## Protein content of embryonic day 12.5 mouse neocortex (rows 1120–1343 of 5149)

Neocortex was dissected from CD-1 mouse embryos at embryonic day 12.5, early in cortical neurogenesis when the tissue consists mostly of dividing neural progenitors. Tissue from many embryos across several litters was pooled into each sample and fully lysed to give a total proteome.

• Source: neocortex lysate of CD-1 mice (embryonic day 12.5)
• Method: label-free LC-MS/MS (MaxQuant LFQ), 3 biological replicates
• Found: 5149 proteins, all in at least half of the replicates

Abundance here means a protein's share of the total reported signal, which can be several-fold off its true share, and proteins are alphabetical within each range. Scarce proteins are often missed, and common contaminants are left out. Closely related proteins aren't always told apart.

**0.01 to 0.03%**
Aarsd1 (Alanyl-tRNA editing protein Aarsd1); Acot1/Acot2 (Acyl-coenzyme A thioesterase 1); Acot7 (Cytosolic acyl coenzyme A thioester hydrolase); Actbl2 (Beta-actin-like protein 2); Akap12 (A-kinase anchor protein 12); Aldh18a1 (Delta-1-pyrroline-5-carboxylate synthase); Alg2 (Alpha-1,3/1,6-mannosyltransferase ALG2); Anapc5 (Anaphase-promoting complex subunit 5); Ankrd17 (Ankyrin repeat domain-containing protein 17); Anxa2 (Annexin A2); Ap1m1 (AP-1 complex subunit mu-1); Arf5 (ADP-ribosylation factor 5); Arfgap2 (ADP-ribosylation factor GTPase-activating protein 2); Arglu1 (Arginine and glutamate-rich protein 1); Arhgap35 (Rho GTPase-activating protein 35); Arhgef2 (Rho guanine nucleotide exchange factor 2); Arpc3 (Actin-related protein 2/3 complex subunit 3); Atad2b (ATPase family, AAA domain containing 2B); Atp5f1d (ATP synthase F(1) complex subunit delta, mitochondrial); Atp5pd (ATP synthase peripheral stalk subunit d, mitochondrial); Atp6v1e1 (V-type proton ATPase subunit E 1); Bax (Apoptosis regulator BAX); Bcas2 (Pre-mRNA-splicing factor SPF27).
Bola2 (BolA-like protein 2); Ca2 (Carbonic anhydrase 2); Capza1 (F-actin-capping protein subunit alpha); Capza2 (F-actin-capping protein subunit alpha-2); Cep131 (Centrosomal protein of 131 kDa); Cfdp1 (Craniofacial development protein 1); Chchd2 (Coiled-coil-helix-coiled-coil-helix domain-containing protein 2); Chd3 (Chromodomain helicase DNA binding protein 3); Chmp4b (Charged multivesicular body protein 4b); Ciapin1 (Anamorsin); Clasp2 (CLIP-associating protein 2); Clint1 (Clathrin interactor 1); Clip1 (CAP-Gly domain-containing linker protein 1); Clns1a (Methylosome subunit pICln); Cops2 (COP9 signalosome complex subunit 2); Cops5 (COP9 signalosome complex subunit 5); Cpne1 (Copine-1); Cpsf2 (Cleavage and polyadenylation specificity factor subunit 2); Crocc (Rootletin); Cul3 (Cullin-3); Dazap1 (DAZ-associated protein 1); Dcaf7 (DDB1- and CUL4-associated factor 7); Dcakd (Dephospho-CoA kinase domain-containing protein).
Ddost (Dolichyl-diphosphooligosaccharide--protein glycosyltransferase 48 kDa subunit); Ddx39a (ATP-dependent RNA helicase DDX39A); Dhx29 (ATP-dependent RNA helicase DHX29); Dis3 (Exosome complex exonuclease RRP44); Dis3l2 (DIS3-like exonuclease 2); Dlat (Dihydrolipoyllysine-residue acetyltransferase component of pyruvate dehydrogenase complex, mitochondrial); Dld (Dihydrolipoyl dehydrogenase, mitochondrial); Dpf2 (Zinc finger protein ubi-d4); Dynlrb1 (Dynein light chain roadblock-type 1); Eef1e1 (Eukaryotic translation elongation factor 1 epsilon-1); Eif2b5 (Translation initiation factor eIF2B subunit epsilon); Eif6 (Eukaryotic translation initiation factor 6); Elavl2 (ELAV-like protein); Eml4 (Echinoderm microtubule-associated protein-like 4); Enah (Protein enabled homolog); Epb41 (Protein 4.1); Erp44 (Endoplasmic reticulum resident protein 44); Etfb (Electron transfer flavoprotein subunit beta); FAM120A (Constitutive coactivator of PPAR-gamma-like protein 1); Fam136a (Protein FAM136A); Fkbp2 (Peptidyl-prolyl cis-trans isomerase FKBP2); Flnc (Filamin-C); Foxk1 (Forkhead box protein K1).
Gapvd1 (GTPase-activating protein and VPS9 domain-containing protein 1); Gatad2b (Transcriptional repressor p66-beta); Gfus (GDP-L-fucose synthase); Glud1 (Glutamate dehydrogenase 1, mitochondrial); Gng5 (Guanine nucleotide-binding protein G(I)/G(S)/G(O) subunit gamma-5); Gpx1 (Glutathione peroxidase 1); Gsk3b (Glycogen synthase kinase-3 beta); Gsto1 (Glutathione S-transferase omega-1); H1-2 (Histone H1.2); H2bu2/H2bc26/H2bc21 (H2B.U histone 2); Hadh (Hydroxyacyl-coenzyme A dehydrogenase, mitochondrial); Hat1 (Histone acetyltransferase type B catalytic subunit); Hectd4 (HECT domain E3 ubiquitin protein ligase 4); Hells (Lymphocyte-specific helicase); Hmgn5 (High mobility group nucleosome-binding domain-containing protein 5); Hsd17b12 (Very-long-chain 3-oxoacyl-CoA reductase); Hspa4l (Heat shock 70 kDa protein 4L); Ilk (Scaffold protein ILK); Ilkap (Integrin-linked kinase-associated serine/threonine phosphatase 2C); Ints3 (Integrator complex subunit 3); Ints7 (Integrator complex subunit 7); Ipo11 (Importin-11); Ist1 (IST1 homolog).
Ivns1abp (Influenza virus NS1A-binding protein homolog); Kdm3b (Lysine-specific demethylase 3B); Kif21a (Kinesin-like protein KIF21A); Lap3 (Cytosol aminopeptidase); Larp1 (La-related protein 1); Lig3 (DNA ligase 3); Lin7c (Protein lin-7 homolog C); Llgl1 (Lethal(2) giant larvae protein homolog 1); Lonp1 (Lon protease homolog, mitochondrial); Lsm2 (U6 snRNA-associated Sm-like protein LSm2); Lsm3 (U6 snRNA-associated Sm-like protein LSm3); Lsm5 (U6 snRNA-associated Sm-like protein LSm5); Map2k6 (Dual specificity mitogen-activated protein kinase kinase 6); Map4k4 (non-specific serine/threonine protein kinase); Mapk15 (Mitogen-activated protein kinase 15); Mapk3 (Mitogen-activated protein kinase 3); Mat2b (Methionine adenosyltransferase 2 subunit beta); Mcmbp (Mini-chromosome maintenance complex-binding protein); Mpi (Mannose-6-phosphate isomerase); Mtcl2 (Microtubule cross-linking factor 2); Myo18a (Unconventional myosin-XVIIIa); Naa25 (N-alpha-acetyltransferase 25, NatB auxiliary subunit); Nae1 (NEDD8-activating enzyme E1 regulatory subunit).
Nans (N-acetylneuraminate-9-phosphate synthase); Napa (Alpha-soluble NSF attachment protein); Naxe (NAD(P)H-hydrate epimerase); Nbea (Neurobeachin); Ncan (Neurocan core protein); Ndufa10 (NADH dehydrogenase [ubiquinone] 1 alpha subcomplex subunit 10, mitochondrial); Ndufa4 (Cytochrome c oxidase subunit NDUFA4); Ndufs3 (NADH dehydrogenase [ubiquinone] iron-sulfur protein 3, mitochondrial); Nfib (Nuclear factor 1 B-type); Nif3l1 (NIF3-like protein 1); Nipbl (Nipped-B-like protein); Nploc4 (Nuclear protein localization protein 4 homolog); Nt5c2 (Cytosolic purine 5'-nucleotidase); Nucb1 (Nucleobindin-1); Nup107 (Nuclear pore complex protein Nup107); Nup160 (Nuclear pore complex protein Nup160); Nup214 (Nuclear pore complex protein Nup214); Nup62 (Nuclear pore glycoprotein p62); Nup85 (Nuclear pore complex protein Nup85); Pacs1 (Phosphofurin acidic cluster sorting protein 1); Paip1 (Polyadenylate-binding protein-interacting protein 1); Pbk (Lymphokine-activated killer T-cell-originated protein kinase); Pcnp (PEST proteolytic signal-containing nuclear protein).
Pdcd6 (Programmed cell death protein 6); Pdha1 (Pyruvate dehydrogenase E1 component subunit alpha, somatic form, mitochondrial); Pds5b (Sister chromatid cohesion protein PDS5 homolog B); Pelp1 (Proline-, glutamic acid- and leucine-rich protein 1); Pfkm (ATP-dependent 6-phosphofructokinase, muscle type); Pfn2 (Profilin-2); Pgm1 (Phosphoglucomutase-1); Pgp (Glycerol-3-phosphate phosphatase); Pitpna (Phosphatidylinositol transfer protein alpha isoform); Pitpnb (Phosphatidylinositol transfer protein beta isoform); Pkn1 (Serine/threonine-protein kinase N1); Ppat (Amidophosphoribosyltransferase); Ppp1cb (Serine/threonine-protein phosphatase PP1-beta catalytic subunit); Ppp1r14b (Protein phosphatase 1 regulatory subunit 14B); Ppp2r5e (Serine/threonine-protein phosphatase 2A 56 kDa regulatory subunit epsilon isoform); Ppp3cb (Serine/threonine-protein phosphatase 2B catalytic subunit beta isoform); Ppp6r3 (Serine/threonine-protein phosphatase 6 regulatory subunit 3); Prdx5 (Peroxiredoxin-5, mitochondrial); Prkacb (cAMP-dependent protein kinase catalytic subunit beta); Prkar2b (cAMP-dependent protein kinase type II-beta regulatory subunit); Prp4k (Serine/threonine-protein kinase PRP4 homolog); Psmd9 (26S proteasome non-ATPase regulatory subunit 9); Ptk2 (Focal adhesion kinase 1).
Ptk7 (Inactive tyrosine-protein kinase 7); Rab18 (Ras-related protein Rab-18); Rab4a (Ras-related protein Rab-4A); Rbm26 (RNA-binding protein 26); Rlbp1 (Retinaldehyde-binding protein 1); Rnf2 (E3 ubiquitin-protein ligase RING2); Rnps1 (RNA-binding protein with serine-rich domain 1); Rpn2 (Dolichyl-diphosphooligosaccharide--protein glycosyltransferase subunit 2); Rps27 (Small ribosomal subunit protein eS27); Rps28 (Small ribosomal subunit protein eS28); Rps6ka3 (Ribosomal protein S6 kinase alpha-3); Rsf1 (Remodeling and spacing factor 1); RtcA (RNA 3'-terminal phosphate cyclase); Rtf1 (RNA polymerase-associated protein RTF1 homolog); Scfd1 (Sec1 family domain-containing protein 1); Sec13 (Protein SEC13 homolog); Sec23b (Protein transport protein Sec23B); Sec24b (SEC24 homolog B, COPII coat complex component); Septin3 (Neuronal-specific septin-3); Sf3b4 (Splicing factor 3B subunit 4); Sf3b6 (Splicing factor 3B subunit 6); Skic8 (Superkiller complex protein 8); Smarcad1 (SWI/SNF-related matrix-associated actin-dependent regulator of chromatin subfamily A containing DEAD/H box 1).
Smarcd3 (SWI/SNF-related matrix-associated actin-dependent regulator of chromatin subfamily D member 3); Smarce1 (SWI/SNF-related matrix-associated actin-dependent regulator of chromatin subfamily E member 1); Smu1 (WD40 repeat-containing protein SMU1); Snrnp40 (U5 small nuclear ribonucleoprotein 40 kDa protein); Srcap (Snf2-related CREBBP activator protein); Srgap2 (SLIT-ROBO Rho GTPase-activating protein 2); Srgap3 (SLIT-ROBO Rho GTPase-activating protein 3); Sri (Sorcin); Srpk1 (SRSF protein kinase 1); Stam (Signal transducing adapter molecule 1); Sympk (Symplekin); Tiprl (TIP41-like protein); Tln2 (Talin-2); Tubgcp2 (Gamma-tubulin complex component 2); Txlna (Alpha-taxilin); Tyms (Thymidylate synthase); Uba3 (NEDD8-activating enzyme E1 catalytic subunit); Ube2c (Ubiquitin-conjugating enzyme E2 C); Ube2k (Ubiquitin-conjugating enzyme E2 K); Ube2l3 (Ubiquitin-conjugating enzyme E2 L3); Ube4b (Ubiquitin conjugation factor E4 B); Ubqln4 (Ubiquilin-4); Ubxn7 (UBX domain-containing protein 7).
Uchl5 (Ubiquitin carboxyl-terminal hydrolase isozyme L5); Ufm1 (Ubiquitin-fold modifier 1); Uqcrc2 (Cytochrome b-c1 complex subunit 2, mitochondrial); Vcan (Versican core protein); Vdac2 (Non-selective voltage-gated ion channel VDAC2); Vps29 (Vacuolar protein sorting-associated protein 29); Vps4b (Vacuolar protein sorting-associated protein 4B); Vrk1 (Serine/threonine-protein kinase VRK1); Wbp11 (WW domain-binding protein 11); Wdr12 (Ribosome biogenesis protein WDR12); Ylpm1 (YLP motif-containing protein 1); Zc3h15 (Zinc finger CCCH domain-containing protein 15); Zfr (Zinc finger RNA-binding protein); Zmym2 (Zinc finger MYM-type protein 2); Znf326 (DBIRD complex subunit ZNF326); Znf638 (Zinc finger protein 638); Zranb2 (Zinc finger Ran-binding domain-containing protein 2).